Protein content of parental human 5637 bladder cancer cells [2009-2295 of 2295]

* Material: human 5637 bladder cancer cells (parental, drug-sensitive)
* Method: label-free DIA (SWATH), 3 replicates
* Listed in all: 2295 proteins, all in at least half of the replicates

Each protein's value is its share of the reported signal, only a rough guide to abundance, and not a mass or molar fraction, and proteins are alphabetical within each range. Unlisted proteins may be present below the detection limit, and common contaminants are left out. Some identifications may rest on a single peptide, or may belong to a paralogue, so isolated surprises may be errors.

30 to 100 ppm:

| Symbol | Protein id | Protein name |
| --- | --- | --- |
| AAK1 | Q2M2I8 | AP2-associated protein kinase 1 |
| ABCF2 | Q9UG63 | ATP-binding cassette sub-family F member 2 |
| ACADM | P11310 | Medium-chain specific acyl-CoA dehydrogenase, mitochondrial |
| ACO1 | P21399 | Cytoplasmic aconitate hydratase |
| ACOT9 | Q9Y305 | Acyl-coenzyme A thioesterase 9, mitochondrial |
| ACSL3 | O95573 | Fatty acid CoA ligase Acsl3 |
| ADPRS | Q9NX46 | ADP-ribosylhydrolase ARH3 |
| AGFG1 | P52594 | Arf-GAP domain and FG repeat-containing protein 1 |
| AGRN | O00468 | Agrin |
| AKAP8 | O43823 | A-kinase anchor protein 8 |
| AP1M2 | Q9Y6Q5 | AP-1 complex subunit mu-2 |
| AP2A1 | O95782 | AP-2 complex subunit alpha-1 |
| AP2M1 | Q96CW1 | AP-2 complex subunit mu |
| ARFGAP3 | Q9NP61 | ADP-ribosylation factor GTPase-activating protein 3 |
| ARHGEF7 | Q14155 | Rho guanine nucleotide exchange factor 7 |
| ARMT1 | Q9H993 | Damage-control phosphatase ARMT1 |
| ATP1B3 | P54709 | Sodium/potassium-transporting ATPase subunit beta-3 |
| ATP2A2 | P16615 | Sarcoplasmic/endoplasmic reticulum calcium ATPase 2 |
| BRAT1 | Q6PJG6 | Integrator complex assembly factor BRAT1 |
| CAB39 | Q9Y376 | Calcium-binding protein 39 |
| CANX | P27824 | Calnexin |
| CAP2 | P40123 | Adenylyl cyclase-associated protein 2 |
| CARS1 | P49589 | Cysteine--tRNA ligase, cytoplasmic |
| CAVIN2 | O95810 | Caveolae-associated protein 2 |
| CCDC97 | Q96F63 | Coiled-coil domain-containing protein 97 |
| CD109 | Q6YHK3 | CD109 antigen |
| CEP170 | Q5SW79 | Centrosomal protein of 170 kDa |
| CHCHD6 | Q9BRQ6 | MICOS complex subunit MIC25 |
| CNOT1 | A5YKK6 | CCR4-NOT transcription complex subunit 1 |
| CNP | P09543 | 2',3'-cyclic-nucleotide 3'-phosphodiesterase |
| COL12A1 | Q99715 | Collagen alpha-1(XII) chain |
| CPOX | P36551 | Oxygen-dependent coproporphyrinogen-III oxidase, mitochondrial |
| CPSF1 | Q10570 | Cleavage and polyadenylation specificity factor subunit 1 |
| CSNK2A2 | P19784 | Casein kinase II subunit alpha' |
| CYB5A | P00167 | Cytochrome b5 |
| CYB5R3 | P00387 | NADH-cytochrome b5 reductase 3 |
| CYC1 | P08574 | Cytochrome c1, heme protein, mitochondrial |
| DDAH1 | O94760 | N(G),N(G)-dimethylarginine dimethylaminohydrolase 1 |
| DDI2 | Q5TDH0 | Protein DDI1 homolog 2 |
| DDRGK1 | Q96HY6 | DDRGK domain-containing protein 1 |
| DECR1 | Q16698 | 2,4-dienoyl-CoA reductase [(3E)-enoyl-CoA-producing], mitochondrial |
| DENR | O43583 | Density-regulated protein |
| DHX30 | Q7L2E3 | ATP-dependent RNA helicase DHX30 |
| DNAJB2 | P25686 | DnaJ homolog subfamily B member 2 |
| DNM2 | P50570 | Dynamin-2 |
| DNMT1 | P26358 | DNA (cytosine-5)-methyltransferase 1 |
| DNPEP | Q9ULA0 | Aspartyl aminopeptidase |
| ECI1 | P42126 | Enoyl-CoA delta isomerase 1, mitochondrial |
| EFEMP2 | O95967 | EGF-containing fibulin-like extracellular matrix protein 2 |
| EFHD2 | Q96C19 | EF-hand domain-containing protein D2 |
| EFL1 | Q7Z2Z2 | Elongation factor-like GTPase 1 |
| EGFR | P00533 | Epidermal growth factor receptor |
| EIF2B1 | Q14232 | Translation initiation factor eIF2B subunit alpha |
| EIF2B4 | Q9UI10 | Translation initiation factor eIF2B subunit delta |
| EIF3M | Q7L2H7 | Eukaryotic translation initiation factor 3 subunit M |
| EIF4A2 | Q14240 | Eukaryotic initiation factor 4A-II |
| EMC1 | Q8N766 | ER membrane protein complex subunit 1 |
| EMD | P50402 | Emerin |
| EPCAM | P16422 | Epithelial cell adhesion molecule |
| ESYT1 | Q9BSJ8 | Extended synaptotagmin-1 |
| ETHE1 | O95571 | Persulfide dioxygenase ETHE1, mitochondrial |
| EVPL | Q92817 | Envoplakin |
| EXOC4 | Q96A65 | Exocyst complex component 4 |
| EXOC5 | O00471 | Exocyst complex component 5 |
| EXOSC7 | Q15024 | Exosome complex component RRP42 |
| FAM107B | Q9H098 | Protein FAM107B |
| FAM114A2 | Q9NRY5 | Protein FAM114A2 |
| FARP1 | Q9Y4F1 | FERM, ARHGEF and pleckstrin domain-containing protein 1 |
| FLII | Q13045 | Protein flightless-1 homolog |
| FLNC | Q14315 | Filamin-C |
| FN3KRP | Q9HA64 | Ketosamine-3-kinase |
| GAR1 | Q9NY12 | H/ACA ribonucleoprotein complex subunit 1 |
| GATD1 | Q8NB37 | Glutamine amidotransferase-like class 1 domain-containing protein 1 |
| GBF1 | Q92538 | Golgi-specific brefeldin A-resistance guanine nucleotide exchange factor 1 |
| GLB1 | P16278 | Beta-galactosidase |
| GLG1 | Q92896 | Golgi apparatus protein 1 |
| GMDS | O60547 | GDP-mannose 4,6 dehydratase |
| GNAI2 | P04899 | Guanine nucleotide-binding protein G(i) subunit alpha-2 |
| GNAI3 | P08754 | Guanine nucleotide-binding protein G(i) subunit alpha-3 |
| GNL3 | Q9BVP2 | Guanine nucleotide-binding protein-like 3 |
| GNPNAT1 | Q96EK6 | Glucosamine 6-phosphate N-acetyltransferase |
| GPC1 | P35052 | Glypican-1 |
| GPD2 | P43304 | Glycerol-3-phosphate dehydrogenase, mitochondrial |
| GRIPAP1 | Q4V328 | GRIP1-associated protein 1 |
| HINT2 | Q9BX68 | Adenosine 5'-monophosphoramidase HINT2 |
| HIP1 | O00291 | Huntingtin-interacting protein 1 |
| HK2 | P52789 | Hexokinase-2 |
| HRAS | P01112 | GTPase HRas |
| HSPB6 | O14558 | Heat shock protein beta-6 |
| HTATSF1 | O43719 | 17S U2 SnRNP complex component HTATSF1 |
| IARS2 | Q9NSE4 | Isoleucine--tRNA ligase, mitochondrial |
| IMMT | Q16891 | MICOS complex subunit MIC60 |
| IMP4 | Q96G21 | U3 small nucleolar ribonucleoprotein protein IMP4 |
| ITGA2 | P17301 | Integrin alpha-2 |
| KANK2 | Q63ZY3 | KN motif and ankyrin repeat domain-containing protein 2 |
| KCTD12 | Q96CX2 | BTB/POZ domain-containing protein KCTD12 |
| KIFBP | Q96EK5 | KIF-binding protein |
| LAMA5 | O15230 | Laminin subunit alpha-5 |
| LARP1 | Q6PKG0 | La-related protein 1 |
| LEO1 | Q8WVC0 | RNA polymerase-associated protein LEO1 |
| LMAN1 | P49257 | Protein ERGIC-53 |
| LONP1 | P36776 | Lon protease homolog, mitochondrial |
| LSR | Q86X29 | Lipolysis-stimulated lipoprotein receptor |
| LYPLAL1 | Q5VWZ2 | Lysophospholipase-like protein 1 |
| MEPCE | Q7L2J0 | 7SK snRNA methylphosphate capping enzyme |
| METTL13 | Q8N6R0 | eEF1A lysine and N-terminal methyltransferase |
| MFAP2 | P55001 | Microfibrillar-associated protein 2 |
| MISP | Q8IVT2 | Mitotic interactor and substrate of PLK1 |
| MOCS3 | O95396 | Adenylyltransferase and sulfurtransferase MOCS3 |
| MRPL13 | Q9BYD1 | Large ribosomal subunit protein uL13m |
| MRPL50 | Q8N5N7 | Large ribosomal subunit protein mL50 |
| MTDH | Q86UE4 | Protein LYRIC |
| MYH11 | P35749 | Myosin-11 |
| MYOF | Q9NZM1 | Myoferlin |
| NBN | O60934 | Nibrin |
| NDUFA8 | P51970 | NADH dehydrogenase [ubiquinone] 1 alpha subcomplex subunit 8 |
| NDUFS4 | O43181 | NADH dehydrogenase [ubiquinone] iron-sulfur protein 4, mitochondrial |
| NFKB1 | P19838 | Nuclear factor NF-kappa-B p105 subunit |
| NMD3 | Q96D46 | 60S ribosomal export protein NMD3 |
| NOC2L | Q9Y3T9 | Nucleolar complex protein 2 homolog |
| NOP58 | Q9Y2X3 | Nucleolar protein 58 |
| NRBP1 | Q9UHY1 | Nuclear receptor-binding protein |
| NUDCD1 | Q96RS6 | NudC domain-containing protein 1 |
| NUP107 | P57740 | Nuclear pore complex protein Nup107 |
| NUP133 | Q8WUM0 | Nuclear pore complex protein Nup133 |
| NXF1 | Q9UBU9 | Nuclear RNA export factor 1 |
| OSTF1 | Q92882 | Osteoclast-stimulating factor 1 |
| P3H1 | Q32P28 | Prolyl 3-hydroxylase 1 |
| P4HA2 | O15460 | Prolyl 4-hydroxylase subunit alpha-2 |
| PCMT1 | P22061 | Protein-L-isoaspartate(D-aspartate) O-methyltransferase |
| PDHA1 | P08559 | Pyruvate dehydrogenase E1 component subunit alpha, somatic form, mitochondrial |
| PDLIM4 | P50479 | PDZ and LIM domain protein 4 |
| PEPD | P12955 | Xaa-Pro dipeptidase |
| PGM2 | Q96G03 | Phosphopentomutase |
| PITRM1 | Q5JRX3 | Presequence protease, mitochondrial |
| PLAA | Q9Y263 | Phospholipase A-2-activating protein |
| PLEKHA5 | Q9HAU0 | Pleckstrin homology domain-containing family A member 5 |
| POFUT1 | Q9H488 | GDP-fucose protein O-fucosyltransferase 1 |
| POGLUT3 | Q7Z4H8 | Protein O-glucosyltransferase 3 |
| POLR2C | P19387 | DNA-directed RNA polymerase II subunit RPB3 |
| POLR2H | P52434 | DNA-directed RNA polymerases I, II, and III subunit RPABC3 |
| PPAT | Q06203 | Amidophosphoribosyltransferase |
| PTGR1 | Q14914 | Prostaglandin reductase 1 |
| PTK7 | Q13308 | Inactive tyrosine-protein kinase 7 |
| PTPN6 | P29350 | Tyrosine-protein phosphatase non-receptor type 6 |
| PTPRF | P10586 | Receptor-type tyrosine-protein phosphatase F |
| PTRH2 | Q9Y3E5 | Peptidyl-tRNA hydrolase 2, mitochondrial |
| PTTG1IP | P53801 | Pituitary tumor-transforming gene 1 protein-interacting protein |
| QDPR | P09417 | Dihydropteridine reductase |
| RMDN3 | Q96TC7 | Regulator of microtubule dynamics protein 3 |
| ROCK2 | O75116 | Rho-associated protein kinase 2 |
| RPE | Q96AT9 | Ribulose-phosphate 3-epimerase |
| RPN2 | P04844 | Dolichyl-diphosphooligosaccharide--protein glycosyltransferase subunit 2 |
| RPS6KA3 | P51812 | Ribosomal protein S6 kinase alpha-3 |
| RPS6KA4 | O75676 | Ribosomal protein S6 kinase alpha-4 |
| RRBP1 | Q9P2E9 | Ribosome-binding protein 1 |
| RRP1 | P56182 | Ribosomal RNA processing protein 1 homolog A |
| RUFY1 | Q96T51 | RUN and FYVE domain-containing protein 1 |
| SDF2L1 | Q9HCN8 | Stromal cell-derived factor 2-like protein 1 |
| SDHA | P31040 | Succinate dehydrogenase [ubiquinone] flavoprotein subunit, mitochondrial |
| SEC22B | O75396 | Vesicle-trafficking protein SEC22b |
| SEC61B | P60468 | Protein transport protein Sec61 subunit beta |
| SLC12A2 | P55011 | Solute carrier family 12 member 2 |
| SLC30A1 | Q9Y6M5 | Proton-coupled zinc antiporter SLC30A1 |
| SLC7A6OS | Q96CW6 | Probable RNA polymerase II nuclear localization protein SLC7A6OS |
| SLPI | P03973 | Antileukoproteinase |
| SOD2 | P04179 | Superoxide dismutase [Mn], mitochondrial |
| SORBS3 | O60504 | Vinexin |
| SPAG9 | O60271 | C-Jun-amino-terminal kinase-interacting protein 4 |
| SPTLC2 | O15270 | Serine palmitoyltransferase 2 |
| STK26 | Q9P289 | Serine/threonine-protein kinase 26 |
| STOML2 | Q9UJZ1 | Stomatin-like protein 2, mitochondrial |
| SYTL1 | Q8IYJ3 | Synaptotagmin-like protein 1 |
| TBCE | Q15813 | Tubulin-specific chaperone E |
| TGOLN2 | O43493 | Trans-Golgi network integral membrane protein 2 |
| THUMPD1 | Q9NXG2 | THUMP domain-containing protein 1 |
| TM9SF4 | Q92544 | Transmembrane 9 superfamily member 4 |
| TNPO2 | O14787 | Transportin-2 |
| TOP2A | P11388 | DNA topoisomerase 2-alpha |
| TOP2B | Q02880 | DNA topoisomerase 2-beta |
| TOR1AIP1 | Q5JTV8 | Torsin-1A-interacting protein 1 |
| TRIP10 | Q15642 | Cdc42-interacting protein 4 |
| TRMT10C | Q7L0Y3 | tRNA methyltransferase 10 homolog C |
| TSC22D4 | Q9Y3Q8 | TSC22 domain family protein 4 |
| TUBB6 | Q9BUF5 | Tubulin beta-6 chain |
| UBE4A | Q14139 | Ubiquitin conjugation factor E4 A |
| UROD | P06132 | Uroporphyrinogen decarboxylase |
| USP39 | Q53GS9 | Ubiquitin carboxyl-terminal hydrolase 39 |
| USP47 | Q96K76 | Ubiquitin carboxyl-terminal hydrolase 47 |
| UTP14A | Q9BVJ6 | U3 small nucleolar RNA-associated protein 14 homolog A |
| VAPB | O95292 | Vesicle-associated membrane protein-associated protein B/C |
| VPS13C | Q709C8 | Intermembrane lipid transfer protein VPS13C |
| VPS4B | O75351 | Vacuolar protein sorting-associated protein 4B |
| VRK1 | Q99986 | Serine/threonine-protein kinase VRK1 |
| WASF2 | Q9Y6W5 | Actin-binding protein WASF2 |
| WASL | O00401 | Actin nucleation-promoting factor WASL |
| WDFY1 | Q8IWB7 | WD repeat and FYVE domain-containing protein 1 |
| WDR18 | Q9BV38 | WD repeat-containing protein 18 |
| WDR55 | Q9H6Y2 | WD repeat-containing protein 55 |
| XPNPEP1 | Q9NQW7 | Xaa-Pro aminopeptidase 1 |
| XPO7 | Q9UIA9 | Exportin-7 |
| YAP1 | P46937 | Transcriptional coactivator YAP1 |
| ZNF185 | O15231 | Zinc finger protein 185 |

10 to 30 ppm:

| Gene | Accession | Protein name |
| --- | --- | --- |
| ACSL4 | O60488 | Long-chain-fatty-acid--CoA ligase 4 |
| ACYP1 | P07311 | Acylphosphatase-1 |
| ADIRF | Q15847 | Adipogenesis regulatory factor |
| AGL | P35573 | Glycogen debranching enzyme |
| AIFM1 | O95831 | Apoptosis-inducing factor 1, mitochondrial |
| ALDH1B1 | P30837 | Aldehyde dehydrogenase X, mitochondrial |
| AP3S1 | Q92572 | AP-3 complex subunit sigma-1 |
| APMAP | Q9HDC9 | Adipocyte plasma membrane-associated protein |
| APPL1 | Q9UKG1 | DCC-interacting protein 13-alpha |
| C3 | P01024 | Complement C3 |
| CARMIL1 | Q5VZK9 | F-actin-uncapping protein LRRC16A |
| CASP6 | P55212 | Caspase-6 |
| CCDC9B | Q6ZUT6 | Coiled-coil domain-containing protein 9B |
| CHD4 | Q14839 | Chromodomain-helicase-DNA-binding protein 4 |
| CUL3 | Q13618 | Cullin-3 |
| DCTN3 | O75935 | Dynactin subunit 3 |
| DPM1 | O60762 | Dolichol-phosphate mannosyltransferase subunit 1 |
| ECPAS | Q5VYK3 | Proteasome adapter and scaffold protein ECM29 |
| EPB41L1 | Q9H4G0 | Band 4.1-like protein 1 |
| ETFA | P13804 | Electron transfer flavoprotein subunit alpha, mitochondrial |
| FAHD2A | Q96GK7 | Oxaloacetate tautomerase FAHD2A, mitochondrial |
| FAM120A | Q9NZB2 | Constitutive coactivator of PPAR-gamma-like protein 1 |
| GNA13 | Q14344 | Guanine nucleotide-binding protein subunit alpha-13 |
| GOLGB1 | Q14789 | Golgin subfamily B member 1 |
| IFT27 | Q9BW83 | Intraflagellar transport protein 27 homolog |
| INF2 | Q27J81 | Inverted formin-2 |
| INPP4B | O15327 | Inositol polyphosphate 4-phosphatase type II |
| ITGAV | P06756 | Integrin alpha-V |
| KPNA1 | P52294 | Importin subunit alpha-5 |
| KTN1 | Q86UP2 | Kinectin |
| LAS1L | Q9Y4W2 | Ribosomal biogenesis protein LAS1L |
| LMO7 | Q8WWI1 | LIM domain only protein 7 |
| MAN2B1 | O00754 | Lysosomal alpha-mannosidase |
| MAP1S | Q66K74 | Microtubule-associated protein 1S |
| MID1 | O15344 | E3 ubiquitin-protein ligase Midline-1 |
| MPRIP | Q6WCQ1 | Myosin phosphatase Rho-interacting protein |
| MRI1 | Q9BV20 | Methylthioribose-1-phosphate isomerase |
| MYO1D | O94832 | Unconventional myosin-Id |
| NFKB2 | Q00653 | Nuclear factor NF-kappa-B p100 subunit |
| NQO2 | P16083 | Ribosyldihydronicotinamide dehydrogenase [quinone] |
| NUP205 | Q92621 | Nuclear pore complex protein Nup205 |
| OAS3 | Q9Y6K5 | 2'-5'-oligoadenylate synthase 3 |
| OAT | P04181 | Ornithine aminotransferase, mitochondrial |
| OCIAD2 | Q56VL3 | OCIA domain-containing protein 2 |
| OPA1 | O60313 | Dynamin-like GTPase OPA1, mitochondrial |
| OVCA2 | Q8WZ82 | Esterase OVCA2 |
| PFKL | P17858 | ATP-dependent 6-phosphofructokinase, liver type |
| PGM1 | P36871 | Phosphoglucomutase-1 |
| PKN2 | Q16513 | Serine/threonine-protein kinase N2 |
| PLD3 | Q8IV08 | 5'-3' exonuclease PLD3 |
| PLEKHA6 | Q9Y2H5 | Pleckstrin homology domain-containing family A member 6 |
| PLOD1 | Q02809 | Procollagen-lysine,2-oxoglutarate 5-dioxygenase 1 |
| PPCS | Q9HAB8 | Phosphopantothenate--cysteine ligase |
| PSIP1 | O75475 | PC4 and SFRS1-interacting protein |
| PSME3 | P61289 | Proteasome activator complex subunit 3 |
| PUS1 | Q9Y606 | Pseudouridylate synthase 1 homolog |
| RAB18 | Q9NP72 | Ras-related protein Rab-18 |
| RAB8A | P61006 | Ras-related protein Rab-8A |
| RABGAP1 | Q9Y3P9 | Rab GTPase-activating protein 1 |
| RABL6 | Q3YEC7 | Rab-like protein 6 |
| RAPH1 | Q70E73 | Ras-associated and pleckstrin homology domains-containing protein 1 |
| RBM22 | Q9NW64 | Pre-mRNA-splicing factor RBM22 |
| RRM2B | Q7LG56 | Ribonucleoside-diphosphate reductase subunit M2 B |
| S100A14 | Q9HCY8 | Protein S100-A14 |
| SCRIB | Q14160 | Protein scribble homolog |
| SERPINB6 | P35237 | Serpin B6 |
| SH3BGRL | O75368 | Adapter SH3BGRL |
| SMCHD1 | A6NHR9 | Structural maintenance of chromosomes flexible hinge domain-containing protein 1 |
| SMTN | P53814 | Smoothelin |
| SNX6 | Q9UNH7 | Sorting nexin-6 |
| SPINT1 | O43278 | Kunitz-type protease inhibitor 1 |
| SUMF1 | Q8NBK3 | Formylglycine-generating enzyme |
| SYAP1 | Q96A49 | Synapse-associated protein 1 |
| TKFC | Q3LXA3 | Triokinase/FMN cyclase |
| TMEM11 | P17152 | Transmembrane protein 11, mitochondrial |
| TMEM165 | Q9HC07 | Putative divalent cation/proton antiporter TMEM165 |
| TPP1 | O14773 | Tripeptidyl-peptidase 1 |
| TRNT1 | Q96Q11 | CCA tRNA nucleotidyltransferase 1, mitochondrial |
| TSFM | P43897 | Elongation factor Ts, mitochondrial |
| TUBGCP2 | Q9BSJ2 | Gamma-tubulin complex component 2 |
| USP9X | Q93008 | Ubiquitin carboxyl-terminal hydrolase 9X |
| VTI1B | Q9UEU0 | Vesicle transport through interaction with t-SNAREs homolog 1B |
| XPO5 | Q9HAV4 | Exportin-5 |

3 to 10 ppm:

| Gene | Accession | Protein name |
| --- | --- | --- |
| CMAS | Q8NFW8 | N-acylneuraminate cytidylyltransferase |